## CTHT_0042800 DUF7918 domain-containing protein, Chaetomium thermophilum

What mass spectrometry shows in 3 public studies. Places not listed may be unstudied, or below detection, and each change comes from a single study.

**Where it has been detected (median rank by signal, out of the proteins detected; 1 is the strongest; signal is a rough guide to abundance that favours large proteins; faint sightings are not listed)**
- mycelium	rank 1300 of 3700 (1 study)
- cultured cells	rank 1800 of 5000 (1 study)

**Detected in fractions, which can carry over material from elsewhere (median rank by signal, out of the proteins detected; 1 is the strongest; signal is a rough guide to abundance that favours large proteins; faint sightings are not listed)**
- cultured cells, high-molecular-weight SEC fractions	rank 340 of 3000 (1 study)